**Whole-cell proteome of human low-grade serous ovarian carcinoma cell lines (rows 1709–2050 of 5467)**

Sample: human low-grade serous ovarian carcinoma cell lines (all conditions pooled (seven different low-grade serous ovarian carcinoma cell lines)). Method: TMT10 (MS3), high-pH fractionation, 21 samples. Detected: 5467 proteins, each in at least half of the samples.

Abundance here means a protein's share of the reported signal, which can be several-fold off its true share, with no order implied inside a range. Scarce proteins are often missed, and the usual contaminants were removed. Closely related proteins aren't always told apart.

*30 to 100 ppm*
- ABCF2 ATP-binding cassette sub-family F member 2
- ABI1 Abl interactor 1
- ABR Active breakpoint cluster region-related protein
- ACADSB Short/branched chain specific acyl-CoA dehydrogenase, mitochondrial
- ACTL6A Actin-like protein 6A
- ACY1 Aminoacylase-1
- ADNP Activity-dependent neuroprotector homeobox protein
- AFAP1 Actin filament-associated protein 1
- AGK Acylglycerol kinase, mitochondrial
- AKAP8L A-kinase anchor protein 8-like
- AKAP9 A-kinase anchor protein 9
- AKT1 RAC-alpha serine/threonine-protein kinase
- ALDH16A1 Aldehyde dehydrogenase family 16 member A1
- ANLN Anillin
- ANP32E Acidic leucine-rich nuclear phosphoprotein 32 family member E
- AP1G1 AP-1 complex subunit gamma-1
- AP3S1 AP-3 complex subunit sigma-1
- APOL2 Apolipoprotein L2
- APP Amyloid-beta precursor protein
- ARFGAP1 ADP-ribosylation factor GTPase-activating protein 1
- ARFGAP2 ADP-ribosylation factor GTPase-activating protein 2
- ARHGEF2 Rho guanine nucleotide exchange factor 2
- ARHGEF7 Rho guanine nucleotide exchange factor 7
- ARL1 ADP-ribosylation factor-like protein 1
- ATG7 Ubiquitin-like modifier-activating enzyme ATG7
- ATP13A1 Endoplasmic reticulum transmembrane helix translocase
- ATP5F1D ATP synthase F(1) complex subunit delta, mitochondrial
- ATP6V1D V-type proton ATPase subunit D
- ATXN10 Ataxin-10
- AUP1 Lipid droplet-regulating VLDL assembly factor AUP1
- BCAM Basal cell adhesion molecule
- BCAR1 Breast cancer anti-estrogen resistance protein 1
- BLMH Bleomycin hydrolase
- BOP1 Ribosome biogenesis protein BOP1
- BRD4 Bromodomain-containing protein 4
- BRIX1 Ribosome biogenesis protein BRX1 homolog
- BROX BRO1 domain-containing protein BROX
- BTF3L4 Transcription factor BTF3 homolog 4
- C11orf54 Ester hydrolase C11orf54
- CAPZA2 F-actin-capping protein subunit alpha-2
- CASP6 Caspase-6
- CBX1 Chromobox protein homolog 1
- CC2D1A Coiled-coil and C2 domain-containing protein 1A
- CCDC124 Coiled-coil domain-containing protein 124
- CCDC22 Coiled-coil domain-containing protein 22
- CD40 Tumor necrosis factor receptor superfamily member 5
- CD55 Complement decay-accelerating factor
- CELF1 CUGBP Elav-like family member 1
- CHCHD6 MICOS complex subunit MIC25
- CHERP Calcium homeostasis endoplasmic reticulum protein
- CHMP5 Charged multivesicular body protein 5
- CLPP ATP-dependent Clp protease proteolytic subunit, mitochondrial
- COPE Coatomer subunit epsilon
- COPZ1 Coatomer subunit zeta-1
- CRIP1 Cysteine-rich protein 1
- CSNK1A1 Casein kinase I isoform alpha
- CSRP2 Cysteine and glycine-rich protein 2
- CSTF3 Cleavage stimulation factor subunit 3
- CTSH Pro-cathepsin H
- CUL2 Cullin-2
- CUL5 Cullin-5
- CUTA Protein CutA
- CWF19L1 CWF19-like protein 1
- CYB5B Cytochrome b5 type B
- DARS2 Aspartate--tRNA ligase, mitochondrial
- DCBLD2 Discoidin, CUB and LCCL domain-containing protein 2
- DCXR L-xylulose reductase
- DDA1 DET1- and DDB1-associated protein 1
- DDOST Dolichyl-diphosphooligosaccharide--protein glycosyltransferase 48 kDa subunit
- DDX41 Probable ATP-dependent RNA helicase DDX41
- DDX50 ATP-dependent RNA helicase DDX50
- DERA Deoxyribose-phosphate aldolase
- DHCR24 Delta(24)-sterol reductase
- DHRS4 Dehydrogenase/reductase SDR family member 4
- DHRS7 Dehydrogenase/reductase SDR family member 7
- DHX29 ATP-dependent RNA helicase DHX29
- DNAJA3 DnaJ homolog subfamily A member 3, mitochondrial
- DNAJC11 DnaJ homolog subfamily C member 11
- DNAJC13 DnaJ homolog subfamily C member 13
- DNAJC2 DnaJ homolog subfamily C member 2
- DNMT1 DNA (cytosine-5)-methyltransferase 1
- DPY30 Protein dpy-30 homolog
- DYNC1I2 Cytoplasmic dynein 1 intermediate chain 2
- DYNLL1 Dynein light chain 1, cytoplasmic
- ECI1 Enoyl-CoA delta isomerase 1, mitochondrial
- ECI2 Enoyl-CoA delta isomerase 2
- EDC4 Enhancer of mRNA-decapping protein 4
- EIF2B1 Translation initiation factor eIF2B subunit alpha
- EIF3K Eukaryotic translation initiation factor 3 subunit K
- EIF6 Eukaryotic translation initiation factor 6
- ELAC2 Zinc phosphodiesterase ELAC protein 2
- EMD Emerin
- EPDR1 Mammalian ependymin-related protein 1
- ERAP2 Endoplasmic reticulum aminopeptidase 2
- EXOC1 Exocyst complex component 1
- EXOC2 Exocyst complex component 2
- EXOC4 Exocyst complex component 4
- EXOC7 Exocyst complex component 7
- FAM162A Protein FAM162A
- FAM91A1 Protein FAM91A1
- FAM98A Protein FAM98A
- FAS Tumor necrosis factor receptor superfamily member 6
- FDPS Farnesyl pyrophosphate synthase
- FECH Ferrochelatase, mitochondrial
- FIS1 Mitochondrial fission 1 protein
- FKBP8 Peptidyl-prolyl cis-trans isomerase FKBP8
- FKBP9 Peptidyl-prolyl cis-trans isomerase FKBP9
- FMR1 Fragile X messenger ribonucleoprotein 1
- GALNT2 Polypeptide N-acetylgalactosaminyltransferase 2
- GATAD2A Transcriptional repressor p66-alpha
- GBE1 1,4-alpha-glucan-branching enzyme
- GFM2 Ribosome-releasing factor 2, mitochondrial
- GOLGA4 Golgin subfamily A member 4
- GORASP2 Golgi reassembly-stacking protein 2
- GPD1L Glycerol-3-phosphate dehydrogenase 1-like protein
- GPX8 Probable glutathione peroxidase 8
- H3-3A Histone H3.3
- H3C15 Histone H3.2
- HEATR1 HEAT repeat-containing protein 1
- HECTD1 E3 ubiquitin-protein ligase HECTD1
- HLA-B HLA class I histocompatibility antigen, B alpha chain
- HMGN1 Non-histone chromosomal protein HMG-14
- HSD17B8 (3R)-3-hydroxyacyl-CoA dehydrogenase
- IDH3G Isocitrate dehydrogenase [NAD] subunit gamma, mitochondrial
- ILKAP Integrin-linked kinase-associated serine/threonine phosphatase 2C
- INPPL1 Phosphatidylinositol 3,4,5-trisphosphate 5-phosphatase 2
- IRGQ Immunity-related GTPase family Q protein
- ISOC2 Isochorismatase domain-containing protein 2
- ISYNA1 Inositol-3-phosphate synthase 1
- ITPA Inosine triphosphate pyrophosphatase
- ITPRID2 Protein ITPRID2
- KANK2 KN motif and ankyrin repeat domain-containing protein 2
- KDM3B Lysine-specific demethylase 3B
- KHDRBS3 KH domain-containing, RNA-binding, signal transduction-associated protein 3
- KYAT3 Kynurenine--oxoglutarate transaminase 3
- KYNU Kynureninase
- LACTB Serine beta-lactamase-like protein LACTB, mitochondrial
- LAMA5 Laminin subunit alpha-5
- LAMTOR5 Ragulator complex protein LAMTOR5
- LIG3 DNA ligase 3
- LMCD1 LIM and cysteine-rich domains protein 1
- LRPAP1 Alpha-2-macroglobulin receptor-associated protein
- LSM2 U6 snRNA-associated Sm-like protein LSm2
- LSM3 U6 snRNA-associated Sm-like protein LSm3
- MAP1S Microtubule-associated protein 1S
- MAP4K4 Mitogen-activated protein kinase kinase kinase kinase 4
- MAP7D1 MAP7 domain-containing protein 1
- MAPK1 Mitogen-activated protein kinase 1
- MCCC1 Methylcrotonoyl-CoA carboxylase subunit alpha, mitochondrial
- MCM7 DNA replication licensing factor MCM7
- MGLL Monoglyceride lipase
- MGMT Methylated-DNA--protein-cysteine methyltransferase
- MMAB Corrinoid adenosyltransferase MMAB
- MOGS Mannosyl-oligosaccharide glucosidase
- MPST 3-mercaptopyruvate sulfurtransferase
- MRPL16 Large ribosomal subunit protein uL16m
- MRPL2 Large ribosomal subunit protein uL2m
- MRPL22 Large ribosomal subunit protein uL22m
- MRPL40 Large ribosomal subunit protein mL40
- MRPL44 Large ribosomal subunit protein mL44
- MRPL45 Large ribosomal subunit protein mL45
- MRPL49 Large ribosomal subunit protein mL49
- MRPL9 Large ribosomal subunit protein bL9m
- MRPS15 Small ribosomal subunit protein uS15m
- MRPS16 Small ribosomal subunit protein bS16m
- MRPS17 Small ribosomal subunit protein uS17m
- MRPS7 Small ribosomal subunit protein uS7m
- MRRF Ribosome-recycling factor, mitochondrial
- MTHFS 5-formyltetrahydrofolate cyclo-ligase
- MTREX Exosome RNA helicase MTR4
- MYO18A Unconventional myosin-XVIIIa
- NAPG Gamma-soluble NSF attachment protein
- NDUFA3 NADH dehydrogenase [ubiquinone] 1 alpha subcomplex subunit 3
- NDUFA5 NADH dehydrogenase [ubiquinone] 1 alpha subcomplex subunit 5
- NDUFAF4 NADH dehydrogenase [ubiquinone] 1 alpha subcomplex assembly factor 4
- NDUFB4 NADH dehydrogenase [ubiquinone] 1 beta subcomplex subunit 4
- NDUFB7 NADH dehydrogenase [ubiquinone] 1 beta subcomplex subunit 7
- NDUFS5 NADH dehydrogenase [ubiquinone] iron-sulfur protein 5
- NDUFS8 NADH dehydrogenase [ubiquinone] iron-sulfur protein 8, mitochondrial
- NEMF Ribosome quality control complex subunit NEMF
- NFKB1 Nuclear factor NF-kappa-B p105 subunit
- NIFK MKI67 FHA domain-interacting nucleolar phosphoprotein
- NOC2L Nucleolar complex protein 2 homolog
- NPC1 NPC intracellular cholesterol transporter 1
- NRDC Nardilysin
- NSA2 Ribosome biogenesis protein NSA2 homolog
- NSDHL Sterol-4-alpha-carboxylate 3-dehydrogenase, decarboxylating
- NT5C2 Cytosolic purine 5'-nucleotidase
- NUBP1 Cytosolic Fe-S cluster assembly factor NUBP1
- NUP210 Nuclear pore membrane glycoprotein 210
- NUP50 Nuclear pore complex protein Nup50
- NUP62 Nuclear pore glycoprotein p62
- OSBPL8 Oxysterol-binding protein-related protein 8
- PACS1 Phosphofurin acidic cluster sorting protein 1
- PACSIN3 Protein kinase C and casein kinase substrate in neurons protein 3
- PAM16 Mitochondrial import inner membrane translocase subunit TIM16
- PARD6B Partitioning defective 6 homolog beta
- PATJ InaD-like protein
- PBXIP1 Pre-B-cell leukemia transcription factor-interacting protein 1
- PCNP PEST proteolytic signal-containing nuclear protein
- PCYT1A Choline-phosphate cytidylyltransferase A
- PDE12 2',5'-phosphodiesterase 12
- PDHX Pyruvate dehydrogenase protein X component, mitochondrial
- PDLIM2 PDZ and LIM domain protein 2
- PDXDC1 Pyridoxal-dependent decarboxylase domain-containing protein 1
- PFDN1 Prefoldin subunit 1
- PFDN4 Prefoldin subunit 4
- PFKM ATP-dependent 6-phosphofructokinase, muscle type
- PGP Glycerol-3-phosphate phosphatase
- PGRMC2 Membrane-associated progesterone receptor component 2
- PHLDA1 Pleckstrin homology-like domain family A member 1
- PHLDB2 Pleckstrin homology-like domain family B member 2
- PKN1 Serine/threonine-protein kinase N1
- PMM2 Phosphomannomutase 2
- PNPO Pyridoxine-5'-phosphate oxidase
- PODXL Podocalyxin
- POFUT1 GDP-fucose protein O-fucosyltransferase 1
- PON2 Serum paraoxonase/arylesterase 2
- POP1 Ribonucleases P/MRP protein subunit POP1
- PPFIA1 Liprin-alpha-1
- PPIG Peptidyl-prolyl cis-trans isomerase G
- PPIL3 Peptidyl-prolyl cis-trans isomerase-like 3
- PPP1R14B Protein phosphatase 1 regulatory subunit 14B
- PPP3CA Protein phosphatase 3 catalytic subunit alpha
- PREB Guanine nucleotide-exchange factor SEC12
- PRKAA1 5'-AMP-activated protein kinase catalytic subunit alpha-1
- PRKCD Protein kinase C delta type
- PRKCI Protein kinase C iota type
- PROSER2 Proline and serine-rich protein 2
- PRP4K Serine/threonine-protein kinase PRP4 homolog
- PRRC2A Protein PRRC2A
- PSMB6 Proteasome subunit beta type-6
- PSMB8 Proteasome subunit beta type-8
- PSMD5 26S proteasome non-ATPase regulatory subunit 5
- PSPH Phosphoserine phosphatase
- PTCD3 Small ribosomal subunit protein mS39
- PYCR3 Pyrroline-5-carboxylate reductase 3
- PYM1 Partner of Y14 and mago
- RAB11FIP1 Rab11 family-interacting protein 1
- RAB18 Ras-related protein Rab-18
- RAB3GAP2 Rab3 GTPase-activating protein non-catalytic subunit
- RASA1 Ras GTPase-activating protein 1
- RASAL1 RasGAP-activating-like protein 1
- RAVER1 Ribonucleoprotein PTB-binding 1
- RBM10 RNA-binding protein 10
- RBM15 RNA-binding protein 15
- RBM8A RNA-binding protein 8A
- RCN2 Reticulocalbin-2
- RHOF Rho-related GTP-binding protein RhoF
- RHOG Rho-related GTP-binding protein RhoG
- RIC8A Chaperone Ric-8A
- RNF20 E3 ubiquitin-protein ligase BRE1A
- RNMT mRNA cap guanine-N(7) methyltransferase
- RO60 RNA-binding protein RO60
- RTF1 RNA polymerase-associated protein RTF1 homolog
- SARS2 Serine--tRNA ligase, mitochondrial
- SDSL Serine dehydratase-like
- SEC13 Protein SEC13 homolog
- SEC23A Protein transport protein Sec23A
- SEPHS1 Selenide, water dikinase 1
- SF3B5 Splicing factor 3B subunit 5
- SH3GLB1 Endophilin-B1
- SLC25A1 Tricarboxylate transport protein, mitochondrial
- SLC25A10 Mitochondrial dicarboxylate carrier
- SLC35A4 SLC35A4 upstream open reading frame protein
- SLC44A2 Choline transporter-like protein 2
- SMAD3 Mothers against decapentaplegic homolog 3
- SMARCE1 SWI/SNF-related matrix-associated actin-dependent regulator of chromatin subfamily E member 1
- SMCHD1 Structural maintenance of chromosomes flexible hinge domain-containing protein 1
- SMU1 WD40 repeat-containing protein SMU1
- SNAP29 Synaptosomal-associated protein 29
- SNRPC U1 small nuclear ribonucleoprotein C
- SNRPD1 Small nuclear ribonucleoprotein Sm D1
- SNX9 Sorting nexin-9
- SP140L Nuclear body protein SP140-like protein
- SPACA6 Sperm acrosome membrane-associated protein 6
- SPON1 Spondin-1
- SPTBN4 Spectrin beta chain, non-erythrocytic 4
- SRA1 Steroid receptor RNA activator 1
- SRGAP1 SLIT-ROBO Rho GTPase-activating protein 1
- SRP19 Signal recognition particle 19 kDa protein
- SRSF10 Serine/arginine-rich splicing factor 10
- SSR4 Translocon-associated protein subunit delta
- STAMBP STAM-binding protein
- STIM1 Stromal interaction molecule 1
- STK39 STE20/SPS1-related proline-alanine-rich protein kinase
- STOM Stomatin
- STX12 Syntaxin-12
- SUMO2 Small ubiquitin-related modifier 2
- SWAP70 Switch-associated protein 70
- SYNPO Synaptopodin
- TAX1BP3 Tax1-binding protein 3
- TBCE Tubulin-specific chaperone E
- TEX15 Testis-expressed protein 15
- THOC3 THO complex subunit 3
- TIMM9 Mitochondrial import inner membrane translocase subunit Tim9
- TKFC Triokinase/FMN cyclase
- TMEM263 Transmembrane protein 263
- TOLLIP Toll-interacting protein
- TOMM40 Mitochondrial import receptor subunit TOM40 homolog
- TOP2A DNA topoisomerase 2-alpha
- TOR1AIP2 Torsin-1A-interacting protein 2
- TRA2A Transformer-2 protein homolog alpha
- TRIM47 E3 ubiquitin-protein ligase TRIM47
- TRIP11 Thyroid receptor-interacting protein 11
- TSNAX Translin-associated protein X
- TSTD1 Thiosulfate:glutathione sulfurtransferase
- TTC9C Tetratricopeptide repeat protein 9C
- TWF1 Twinfilin-1
- TXLNA Alpha-taxilin
- TXNDC9 Thioredoxin domain-containing protein 9
- UACA Uveal autoantigen with coiled-coil domains and ankyrin repeats
- UAP1 UDP-N-acetylhexosamine pyrophosphorylase
- UBE2H Ubiquitin-conjugating enzyme E2 H
- UBFD1 Ubiquitin domain-containing protein UBFD1
- UBL4A Ubiquitin-like protein 4A
- UBL5 Ubiquitin-like protein 5
- UBXN1 UBX domain-containing protein 1
- UBXN4 UBX domain-containing protein 4
- UFD1 Ubiquitin recognition factor in ER-associated degradation protein 1
- UFL1 E3 UFM1-protein ligase 1
- UNC45A Protein unc-45 homolog A
- USP47 Ubiquitin carboxyl-terminal hydrolase 47
- USP8 Ubiquitin carboxyl-terminal hydrolase 8
- USP9X Ubiquitin carboxyl-terminal hydrolase 9X
- UTP14A U3 small nucleolar RNA-associated protein 14 homolog A
- VPS26A Vacuolar protein sorting-associated protein 26A
- VPS28 Vacuolar protein sorting-associated protein 28 homolog
- VRK1 Serine/threonine-protein kinase VRK1
- VWA5A von Willebrand factor A domain-containing protein 5A
- WASL Actin nucleation-promoting factor WASL
- WDR43 WD repeat-containing protein 43
- WNK1 Serine/threonine-protein kinase WNK1
- XRCC1 DNA repair protein XRCC1
- YARS2 Tyrosine--tRNA ligase, mitochondrial
- YES1 Tyrosine-protein kinase Yes
- YKT6 Synaptobrevin homolog YKT6
- YTHDC1 YTH domain-containing protein 1
- YTHDF3 YTH domain-containing family protein 3
- ZNF207 BUB3-interacting and GLEBS motif-containing protein ZNF207
- ZPR1 Zinc finger protein ZPR1
- ZRANB2 Zinc finger Ran-binding domain-containing protein 2